**LOC100217047, Ras-related protein RABB1a in Zea mays**

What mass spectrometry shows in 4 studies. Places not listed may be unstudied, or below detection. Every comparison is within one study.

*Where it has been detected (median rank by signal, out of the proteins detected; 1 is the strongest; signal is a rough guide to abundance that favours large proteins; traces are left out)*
  leaf; rank 580 of 1500 (1 study)
  root (Zea mays with Herbaspirillum seropedicae); rank 560 of 1000 (1 study)
  root; rank 840 of 2200 (3 studies, 410 to 2400)

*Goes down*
  PEG osmotic stress vs control in tolerant line [leaves of popcorn maize seedlings of the osmotic-tolerant inbred line 1824-2]: 1.7-fold (n=3)
  PEG osmotic stress vs control in sensitive line [leaves of popcorn maize seedlings of the osmotic-sensitive inbred line 1877-3]: 1.7-fold (n=3)